Uncharacterized protein (SMARCAD1) in Chlorocebus sabaeus

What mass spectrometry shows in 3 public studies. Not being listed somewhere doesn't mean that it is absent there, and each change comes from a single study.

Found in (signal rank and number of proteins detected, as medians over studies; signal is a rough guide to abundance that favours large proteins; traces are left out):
Vero E6 cells  #2400 of 6100 (1 study)
Vero E6 cells (Chlorocebus sabaeus with Severe acute respiratory syndrome coronavirus 2)  #2300 of 5200 (2 studies, 2000 to 2500)
COS-7 cells  #4700 of 7900 (1 study)